Title: Aedes aegypti 5578926 – Acetyl-CoA deacylase

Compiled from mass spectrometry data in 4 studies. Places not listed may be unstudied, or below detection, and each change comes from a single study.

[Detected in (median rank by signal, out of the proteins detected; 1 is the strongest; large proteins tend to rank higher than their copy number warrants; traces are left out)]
Aag-2 cells  #61 of 1400 (1 study)
Aag-2 cells (Aedes aegypti with Chikungunya virus)  #60 of 1300 (1 study)
testis (Aedes aegypti with Wolbachia pipientis)  #110 of 2400 (1 study)
larva  #94 of 860 (1 study)
midgut  #200 of 2900 (1 study)
adult female  #170 of 450 (1 study)
embryo (Aedes aegypti with Wolbachia pipientis)  #580 of 1000 (1 study)

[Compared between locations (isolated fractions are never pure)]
early embryo vs testis, in Aedes aegypti: 4.6-fold lower (n=3)